== prfC (Peptide chain release factor 3) in Staphylococcus aureus [Q2FZP4] ==

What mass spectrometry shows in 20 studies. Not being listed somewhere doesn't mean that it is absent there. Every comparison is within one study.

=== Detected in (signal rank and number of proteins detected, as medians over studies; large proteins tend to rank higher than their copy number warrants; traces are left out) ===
* cultured cells	rank 420 of 1300 (18 studies, middle half 330 to 520)

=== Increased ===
* growth in milk vs growth on bovine serum [Staphylococcus aureus JE2 (MRSA) cultures grown on agar]: 1.9× (n=5)
* TiO2 nanotube surface vs plain 3D-printed titanium surface [Staphylococcus aureus NCTC 8325 bacteria adhered to 3D-printed Ti-6Al-4V ELI surfaces for 8 h]: 1.7× (n=3)

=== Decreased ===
* crizotinib (0.5x MIC, 1 h) vs untreated [S. aureus Newman cultured in TSB]: 1.6× (n=3)
* 16 h vs 3 h of growth [cells of Staphylococcus aureus USA300 LAC grown in TSB]: 1.9× (n=4)
* 6 h vs 3 h of growth [secreted proteins from Staphylococcus aureus USA300 LAC cultures grown in TSB]: quantified only in 3 h (n=4)
* 16 h vs 3 h of growth [secreted proteins from Staphylococcus aureus USA300 LAC cultures grown in TSB]: quantified only in 3 h (n=4)
* cefazolin (16 µg/mL) vs untreated [Staphylococcus aureus USA300 JE2 cultures in BHI broth]: 2× (n=3)
* growth on bovine serum vs growth on BHI [Staphylococcus aureus JE2 (MRSA) cultures grown on agar]: 1.6× (n=5)